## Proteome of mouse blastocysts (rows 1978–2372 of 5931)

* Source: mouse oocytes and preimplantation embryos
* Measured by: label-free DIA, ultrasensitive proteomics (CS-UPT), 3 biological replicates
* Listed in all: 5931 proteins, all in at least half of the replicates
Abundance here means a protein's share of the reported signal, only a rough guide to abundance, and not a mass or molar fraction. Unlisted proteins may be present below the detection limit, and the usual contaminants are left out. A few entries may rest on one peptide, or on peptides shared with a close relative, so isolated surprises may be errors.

1978. Cdx2 [P43241] [82 ppm]
1979. Otud6b [Q8K2H2] [82 ppm]
1980. Degs1 [O09005] [82 ppm]
1981. Mccc2 [Q3ULD5] [81 ppm]
1982. Coq6 [Q8R1S0] [81 ppm]
1983. Hmgn1 [P18608] [81 ppm]
1984. Sart1 [Q9Z315] [81 ppm]
1985. Crk [Q64010] [81 ppm]
1986. Hk2 [O08528] [81 ppm]
1987. Cdc20 [Q9JJ66] [81 ppm]
1988. Srpk2 [O54781] [81 ppm]
1989. Cox7b [P56393] [81 ppm]
1990. Crkl [P47941] [81 ppm]
1991. Mrpl37 [Q921S7] [81 ppm]
1992. Bag3 [Q9JLV1] [81 ppm]
1993. H1.8 [Q8VIK3] [81 ppm]
1994. Cnot10 [Q8BH15] [81 ppm]
1995. Usp16 [Q99LG0] [81 ppm]
1996. Ccdc47 [Q9D024] [81 ppm]
1997. Mob1b/Mob1a [Q8BPB0] [80 ppm]
1998. Mogs [Q80UM7] [80 ppm]
1999. C1qbp [O35658] [80 ppm]
2000. Polr1a [O35134] [80 ppm]
2001. Nom1 [Q3UFM5] [80 ppm]
2002. Lmnb2 [P21619] [80 ppm]
2003. Psmb3 [Q9R1P1] [80 ppm]
2004. Neu1 [O35657] [80 ppm]
2005. Wbp2 [P97765] [80 ppm]
2006. Eif2b2 [Q99LD9] [80 ppm]
2007. Derl1 [Q99J56] [80 ppm]
2008. Spry4 [Q9WTP2] [80 ppm]
2009. Pdk3 [Q922H2] [80 ppm]
2010. Ubap2l [Q80X50] [80 ppm]
2011. Zfpl1 [Q9DB43] [80 ppm]
2012. Slc25a35 [Q5SWT3] [80 ppm]
2013. Ndufa2 [Q9CQ75] [80 ppm]
2014. Mrps30 [Q9D0G0] [80 ppm]
2015. Mcl1 [P97287] [80 ppm]
2016. Cdc42bpb [Q7TT50] [80 ppm]
2017. Nop16 [Q9CPT5] [80 ppm]
2018. Ube4b [Q9ES00] [80 ppm]
2019. Sel1l [Q9Z2G6] [80 ppm]
2020. Ing5 [Q9D8Y8] [79 ppm]
2021. Oard1 [Q8R5F3] [79 ppm]
2022. Cutc [Q9D8X1] [79 ppm]
2023. Zc3h15 [Q3TIV5] [79 ppm]
2024. Rragc [Q99K70] [79 ppm]
2025. Eef1akmt1 [Q9CY45] [79 ppm]
2026. Mtap [Q9CQ65] [79 ppm]
2027. Stt3b [Q3TDQ1] [79 ppm]
2028. Thnsl1 [Q8BH55] [79 ppm]
2029. Hax1 [O35387] [79 ppm]
2030. Rpn2 [Q9DBG6] [79 ppm]
2031. Mphosph10 [Q810V0] [79 ppm]
2032. Zranb2 [Q9R020] [79 ppm]
2033. Spart [Q8R1X6] [79 ppm]
2034. Cog4 [Q8R1U1] [79 ppm]
2035. Pttg1ip [Q8R143] [79 ppm]
2036. Adpgk [Q8VDL4] [79 ppm]
2037. Eps15 [P42567] [79 ppm]
2038. Prc1 [Q99K43] [79 ppm]
2039. Lmo1 [Q924W9] [79 ppm, seen in 2 of 3]
2040. C4b [P01029] [79 ppm]
2041. Mrpl39 [Q9JKF7] [79 ppm]
2042. Ndrg3 [Q9QYF9] [79 ppm]
2043. Uqcr10 [Q8R1I1] [78 ppm]
2044. Nvl [Q9DBY8] [78 ppm]
2045. Naa16 [Q9DBB4] [78 ppm]
2046. Hspbp1 [Q99P31] [78 ppm]
2047. Reps1 [O54916] [78 ppm]
2048. Dennd10 [Q9D8N2] [78 ppm]
2049. Rbbp6 [P97868] [78 ppm]
2050. Chlsn [Q9CXL3] [78 ppm]
2051. Mtco1 [P00397] [78 ppm]
2052. Pard3 [Q99NH2] [78 ppm]
2053. Mtr [A6H5Y3] [78 ppm]
2054. Mtch2 [Q791V5] [78 ppm]
2055. Smchd1 [Q6P5D8] [78 ppm]
2056. Mmab [Q9D273] [78 ppm]
2057. Trir [Q9D735] [78 ppm]
2058. Gnpda2 [Q9CRC9] [78 ppm]
2059. Rusf1 [Q91W34] [78 ppm, seen in 2 of 3]
2060. Snrnp40 [Q6PE01] [78 ppm]
2061. Stx12 [Q9ER00] [78 ppm]
2062. Chchd6 [Q91VN4] [78 ppm]
2063. Myo6 [Q64331] [78 ppm]
2064. Magt1 [Q9CQY5] [77 ppm]
2065. Ubxn7 [Q6P5G6] [77 ppm]
2066. Naca [P70670] [77 ppm]
2067. Aldh5a1 [Q8BWF0] [77 ppm]
2068. Mrps22 [Q9CXW2] [77 ppm]
2069. Ufc1 [Q9CR09] [77 ppm]
2070. Eif2d [Q61211] [77 ppm]
2071. Pdcd2 [P46718] [77 ppm]
2072. Zfp57 [Q8C6P8] [77 ppm]
2073. Pros1 [Q08761] [77 ppm]
2074. Cenpa [O35216] [77 ppm]
2075. Add1 [Q9QYC0] [77 ppm]
2076. Surf6 [P70279] [77 ppm]
2077. Ctbp1 [O88712] [77 ppm]
2078. Ctcf [Q61164] [77 ppm]
2079. Vamp3 [P63024] [77 ppm]
2080. Serpinb6 [Q60854] [76 ppm]
2081. Ncstn [P57716] [76 ppm]
2082. Lamb1 [P02469] [76 ppm]
2083. Pgk2 [P09041] [76 ppm]
2084. Glo1 [Q9CPU0] [76 ppm]
2085. Mycbp [Q9EQS3] [76 ppm]
2086. Polr2h [Q923G2] [76 ppm]
2087. Ppwd1 [Q8CEC6] [76 ppm]
2088. Bcl2l13 [P59017] [76 ppm]
2089. Nsa2 [Q9CR47] [76 ppm]
2090. Ube2h [P62257] [76 ppm]
2091. Colgalt1 [Q8K297] [76 ppm]
2092. Hells [Q60848] [76 ppm]
2093. Dicer1 [Q8R418] [76 ppm]
2094. Snx16 [Q8C080] [76 ppm]
2095. Ctsl [P06797] [76 ppm]
2096. Mix23 [Q8R3Q6] [76 ppm]
2097. Mrpl55 [Q9CZ83] [76 ppm]
2098. Oxa1l [Q8BGA9] [76 ppm]
2099. Zc3h18 [Q0P678] [76 ppm]
2100. Ppie [Q9QZH3] [76 ppm]
2101. Osbp [Q3B7Z2] [75 ppm]
2102. Uba6 [Q8C7R4] [75 ppm]
2103. Utp11 [Q9CZJ1] [75 ppm]
2104. Stard10 [Q9JMD3] [75 ppm]
2105. Stk38l [Q7TSE6] [75 ppm]
2106. Rbm19 [Q8R3C6] [75 ppm]
2107. Atg5 [Q99J83] [75 ppm]
2108. Sec23ip [Q6NZC7] [75 ppm]
2109. Naa25 [Q8BWZ3] [75 ppm]
2110. Bcl2l14 [Q9CPT0] [75 ppm]
2111. Cog1 [Q9Z160] [75 ppm]
2112. Srgap2 [Q91Z67] [75 ppm]
2113. Ppp4r1 [Q8K2V1] [75 ppm]
2114. Ndufb8 [Q9D6J5] [75 ppm]
2115. Dsg2 [O55111] [75 ppm]
2116. Polr2g [P62488] [75 ppm]
2117. Nipsnap3b [Q9CQE1] [75 ppm]
2118. Cltb [Q6IRU5] [74 ppm]
2119. Imp3 [Q921Y2] [74 ppm]
2120. Hk1 [P17710] [74 ppm]
2121. Papola [Q61183] [74 ppm]
2122. Thoc5 [Q8BKT7] [74 ppm]
2123. Acsl4 [Q9QUJ7] [74 ppm]
2124. Crnkl1 [P63154] [74 ppm]
2125. Cbr4 [Q91VT4] [74 ppm]
2126. Mrpl15 [Q9CPR5] [74 ppm]
2127. Gadd45gip1 [Q9CR59] [74 ppm]
2128. Khdc1b [P0C7A0] [74 ppm]
2129. Paf1 [Q8K2T8] [74 ppm]
2130. Lars2 [Q8VDC0] [74 ppm]
2131. Ubl5 [Q9EPV8] [74 ppm]
2132. Rock1 [P70335] [74 ppm]
2133. Gnpda1 [O88958] [74 ppm]
2134. Akirin2 [B1AXD8] [74 ppm]
2135. Wipi2 [Q80W47] [74 ppm]
2136. Cdkn2aip [Q8BI72] [74 ppm]
2137. Mrfap1 [Q9CQL7] [74 ppm]
2138. Vrk1 [Q80X41] [73 ppm]
2139. Cnot11 [Q9CWN7] [73 ppm]
2140. Rnaseh2b [Q80ZV0] [73 ppm]
2141. Aurka [P97477] [73 ppm]
2142. Lsg1 [Q3UM18] [73 ppm]
2143. Man1b1 [A2AJ15] [73 ppm]
2144. Slc12a2 [P55012] [73 ppm]
2145. Rnf2 [Q9CQJ4] [73 ppm]
2146. Tfb1m [Q8JZM0] [73 ppm]
2147. Chka [O54804] [73 ppm]
2148. Sap130 [Q8BIH0] [73 ppm]
2149. Eif3m [Q99JX4] [73 ppm]
2150. Nop53 [Q8BK35] [73 ppm]
2151. Ilkap [Q8R0F6] [73 ppm]
2152. Mrpl18 [Q9CQL5] [73 ppm]
2153. Polr2c [P97760] [73 ppm]
2154. H2bc12 [Q8CGP1] [73 ppm]
2155. Pex5 [O09012] [73 ppm]
2156. Abt1 [Q9QYL7] [73 ppm]
2157. Acot3 [Q9QYR7] [73 ppm]
2158. Polr2e [Q80UW8] [73 ppm]
2159. Mccc1 [Q99MR8] [73 ppm]
2160. Ftl1 [P29391] [73 ppm]
2161. Umps [P13439] [72 ppm]
2162. Ei24 [Q61070] [72 ppm]
2163. Bend3 [Q6PAL0] [72 ppm]
2164. Ehd3 [Q9QXY6] [72 ppm]
2165. Stx17 [Q9D0I4] [72 ppm]
2166. Ppil2 [Q9D787] [72 ppm]
2167. Iah1 [Q9DB29] [72 ppm]
2168. Dlgap4 [B1AZP2] [72 ppm]
2169. Slc25a11 [Q9CR62] [72 ppm]
2170. Fbxl20 [Q9CZV8] [72 ppm]
2171. Sun1 [Q9D666] [72 ppm]
2172. Mesd [Q9ERE7] [72 ppm]
2173. Rbm17 [Q8JZX4] [72 ppm]
2174. Cwc25 [Q9DBF7] [72 ppm]
2175. Mrps31 [Q61733] [72 ppm]
2176. Prss16 [Q9QXE5] [72 ppm]
2177. Kif14 [L0N7N1] [72 ppm]
2178. Pus1 [Q9WU56] [72 ppm]
2179. Vps35l [Q8BWQ6] [72 ppm]
2180. Slc44a4 [Q91VA1] [72 ppm]
2181. Myo18a [Q9JMH9] [72 ppm]
2182. Czib [Q8BHG2] [72 ppm]
2183. Ndrg1 [Q62433] [72 ppm]
2184. Ube2e3/Ube2e2 [P52483] [72 ppm]
2185. Tmem33 [Q9CR67] [71 ppm]
2186. R3hcc1 [Q8BSI6] [71 ppm]
2187. Pex14 [Q9R0A0] [71 ppm]
2188. Clp1 [Q99LI9] [71 ppm]
2189. Wdr3 [Q8BHB4] [71 ppm]
2190. Amacr [O09174] [71 ppm]
2191. Mia2 [Q91ZV0] [71 ppm]
2192. Pik3cd [O35904] [71 ppm]
2193. Ppp2r2d [Q925E7] [71 ppm]
2194. Mier3 [Q3UHF3] [71 ppm]
2195. Snx9 [Q91VH2] [71 ppm]
2196. Mpdu1 [Q9R0Q9] [71 ppm]
2197. Mcts1 [Q9DB27] [71 ppm]
2198. Tdrd3 [Q91W18] [70 ppm]
2199. Ndufa7 [Q9Z1P6] [70 ppm]
2200. Surf1 [P09925] [70 ppm]
2201. Tead1 [P30051] [70 ppm]
2202. Thumpd3 [P97770] [70 ppm]
2203. Arhgef7 [Q9ES28] [70 ppm]
2204. Nedd8 [P29595] [70 ppm]
2205. Abhd16a [Q9Z1Q2] [70 ppm]
2206. Rfk [Q8CFV9] [70 ppm]
2207. Vps51 [Q3UVL4] [70 ppm]
2208. Esyt2 [Q3TZZ7] [70 ppm]
2209. Entpd1 [P55772] [70 ppm]
2210. Ptpn12 [P35831] [70 ppm]
2211. Blvrb [Q923D2] [70 ppm]
2212. Coa3 [Q9D2R6] [70 ppm]
2213. Nfyc [P70353] [70 ppm]
2214. Acp6 [Q8BP40] [70 ppm]
2215. Mrps14 [Q9CR88] [70 ppm]
2216. Ppm1l [Q8BHN0] [70 ppm]
2217. Kif1a [P33173] [70 ppm]
2218. Sco1 [Q5SUC9] [70 ppm]
2219. Psme3ip1 [Q91WE2] [70 ppm]
2220. Rnf213 [E9Q555] [70 ppm]
2221. Nbr1 [P97432] [70 ppm]
2222. Psmb8 [P28063] [70 ppm]
2223. Larp1 [Q6ZQ58] [69 ppm]
2224. Abhd10 [Q6PE15] [69 ppm]
2225. Add2 [Q9QYB8] [69 ppm]
2226. Pold2 [O35654] [69 ppm]
2227. Pacs1 [Q8K212] [69 ppm]
2228. Rpa3 [Q9CQ71] [69 ppm]
2229. Gsk3b [Q9WV60] [69 ppm]
2230. H1-6 [Q07133] [69 ppm]
2231. Tex264 [E9Q137] [69 ppm]
2232. Pigs [Q6PD26] [69 ppm]
2233. Itga5 [P11688] [69 ppm]
2234. Poglut1 [Q8BYB9] [69 ppm]
2235. Rad21 [Q61550] [69 ppm]
2236. Esrp1 [Q3US41] [69 ppm]
2237. Mepce [Q8K3A9] [69 ppm]
2238. Ngdn [Q9DB96] [69 ppm]
2239. Ndufa8 [Q9DCJ5] [69 ppm]
2240. Fkbp6 [Q91XW8] [69 ppm]
2241. Emd [O08579] [69 ppm]
2242. Rrp8 [Q9DB85] [69 ppm]
2243. Phex [P70669] [69 ppm]
2244. Cstb [Q62426] [69 ppm]
2245. Man2c1 [Q91W89] [69 ppm]
2246. Ltv1 [Q6NSQ7] [69 ppm]
2247. Qki [Q9QYS9] [69 ppm]
2248. Hdhd5 [Q91WM2] [69 ppm]
2249. Myo10 [F8VQB6] [69 ppm]
2250. Mpc1 [P63030] [68 ppm]
2251. Sec61a1 [P61620] [68 ppm]
2252. Cdca8 [Q8BHX3] [68 ppm]
2253. Blvra [Q9CY64] [68 ppm]
2254. Trnt1 [Q8K1J6] [68 ppm]
2255. Ptcd3 [Q14C51] [68 ppm]
2256. Wipf2 [Q6PEV3] [68 ppm]
2257. Utp14a [Q640M1] [68 ppm]
2258. Mrpl14 [Q9D1I6] [68 ppm]
2259. Slc25a13 [Q9QXX4] [68 ppm]
2260. Atp8a1 [P70704] [68 ppm]
2261. Znf207 [Q9JMD0] [68 ppm]
2262. Ndc1 [Q8VCB1] [68 ppm]
2263. Eefsec [Q9JHW4] [68 ppm]
2264. Atg2a [Q6P4T0] [68 ppm]
2265. Picalm [Q7M6Y3] [68 ppm]
2266. Spast [Q9QYY8] [68 ppm]
2267. Maip1 [Q8BHE8] [68 ppm]
2268. Otud4 [B2RRE7] [68 ppm]
2269. Nup50 [Q9JIH2] [67 ppm]
2270. Ndufb10 [Q9DCS9] [67 ppm]
2271. Stx7 [O70439] [67 ppm]
2272. Trim33 [Q99PP7] [67 ppm]
2273. Spryd7 [Q3TFQ1] [67 ppm]
2274. Pelo [Q80X73] [67 ppm]
2275. Bysl [O54825] [67 ppm]
2276. Exoc1 [Q8R3S6] [67 ppm]
2277. Utp15 [Q8C7V3] [67 ppm]
2278. Csk [P41241] [67 ppm]
2279. Tbcd [Q8BYA0] [67 ppm]
2280. Hspb1 [P14602] [67 ppm]
2281. Htatsf1 [Q8BGC0] [67 ppm]
2282. Arfip1 [G5E8V9] [67 ppm]
2283. Carm1 [Q9WVG6] [67 ppm]
2284. Pura [P42669] [67 ppm]
2285. Nelfe [P19426] [67 ppm]
2286. Sf3b4 [Q8QZY9] [67 ppm]
2287. Clasp2 [Q8BRT1] [67 ppm]
2288. Mrpl12 [Q9DB15] [67 ppm]
2289. Larp4b [Q6A0A2] [67 ppm]
2290. Frg1 [P97376] [66 ppm]
2291. Cog5 [Q8C0L8] [66 ppm]
2292. Dlg1 [Q811D0] [66 ppm]
2293. Tmem59 [Q9QY73] [66 ppm]
2294. Psme4 [Q5SSW2] [66 ppm]
2295. Sdcbp [O08992] [66 ppm]
2296. Chmp2b [Q8BJF9] [66 ppm]
2297. Grwd1 [Q810D6] [66 ppm]
2298. Fmr1 [P35922] [66 ppm]
2299. Ulk1 [O70405] [66 ppm]
2300. Ncoa3 [O09000] [66 ppm]
2301. Ubtf [P25976] [66 ppm]
2302. Pmvk [Q9D1G2] [66 ppm]
2303. H2bc1 [P70696] [66 ppm]
2304. Ngly1 [Q9JI78] [66 ppm]
2305. Gla [P51569] [66 ppm]
2306. Cwc27 [Q3TKY6] [66 ppm]
2307. Mgst3 [Q9CPU4] [66 ppm]
2308. Asf1b [Q9DAP7] [66 ppm]
2309. Zcchc8 [Q9CYA6] [66 ppm]
2310. Psip1 [Q99JF8] [66 ppm]
2311. Adi1 [Q99JT9] [66 ppm]
2312. Lamp2 [P17047] [66 ppm]
2313. Anxa5 [P48036] [66 ppm]
2314. H2bc26/H2bu2 [Q8CGP0] [66 ppm]
2315. Supv3l1 [Q80YD1] [66 ppm]
2316. Fam3c [Q91VU0] [66 ppm]
2317. Erlin2 [Q8BFZ9] [66 ppm]
2318. Slc30a9 [Q5IRJ6] [66 ppm]
2319. Hmgn5 [Q9JL35] [66 ppm]
2320. Tsn [Q62348] [65 ppm]
2321. Baiap2l1 [Q9DBJ3] [65 ppm]
2322. Pak4 [Q8BTW9] [65 ppm]
2323. Tarbp2 [P97473] [65 ppm]
2324. Rtf1 [A2AQ19] [65 ppm]
2325. Gabpb2 [P81069] [65 ppm]
2326. Mrpl46 [Q9EQI8] [65 ppm]
2327. Atrx [Q61687] [65 ppm]
2328. Septin8 [Q8CHH9] [65 ppm]
2329. Tcf25 [Q8R3L2] [65 ppm]
2330. Nol7 [Q9D7Z3] [65 ppm]
2331. Cggbp1 [Q8BHG9] [65 ppm]
2332. Brox [Q8K2Q7] [65 ppm]
2333. Anp32e [P97822] [65 ppm]
2334. Nosip [Q9D6T0] [65 ppm]
2335. Lrrc57 [Q9D1G5] [65 ppm]
2336. UPF0690 protein C1orf52 homolog (Q9CWU4) [65 ppm]
2337. Rbpj [P31266] [65 ppm]
2338. Cenpv [Q9CXS4] [65 ppm]
2339. Pde12 [Q3TIU4] [65 ppm]
2340. Apip [Q9WVQ5] [65 ppm]
2341. Tnpo3 [Q6P2B1] [65 ppm]
2342. Ap3s1 [Q9DCR2] [65 ppm]
2343. Keap1 [Q9Z2X8] [65 ppm]
2344. Osbpl11 [Q8CI95] [65 ppm]
2345. Mrps25 [Q9D125] [65 ppm]
2346. Itch [Q8C863] [65 ppm]
2347. Dcp1a [Q91YD3] [65 ppm]
2348. Tiprl [Q8BH58] [65 ppm]
2349. Pdcd2l [Q8C5N5] [65 ppm]
2350. Cpsf2 [O35218] [65 ppm]
2351. Arl2 [Q9D0J4] [65 ppm]
2352. Rpp25l [Q99JH1] [64 ppm]
2353. Ttl [P38585] [64 ppm]
2354. Cmc1 [Q9CPZ8] [64 ppm]
2355. Gng12 [Q9DAS9] [64 ppm]
2356. Septin11 [Q8C1B7] [64 ppm]
2357. Rap2b [P61226] [64 ppm]
2358. Ubxn6 [Q99PL6] [64 ppm]
2359. Mrtfa [Q8K4J6] [64 ppm]
2360. Denr [Q9CQJ6] [64 ppm]
2361. Wars2 [Q9CYK1] [64 ppm]
2362. Prpf4 [Q9DAW6] [64 ppm]
2363. Pik3c3 [Q6PF93] [64 ppm]
2364. Chchd2 [Q9D1L0] [64 ppm]
2365. Rrm2b [Q6PEE3] [64 ppm]
2366. Vps45 [P97390] [64 ppm]
2367. Spryd4 [Q91WK1] [64 ppm]
2368. Ptpn1 [P35821] [64 ppm]
2369. Mri1 [Q9CQT1] [64 ppm]
2370. Ccna2 [P51943] [64 ppm]
2371. Brd4 [Q9ESU6] [64 ppm]
2372. Tmem126a [Q9D8Y1] [64 ppm]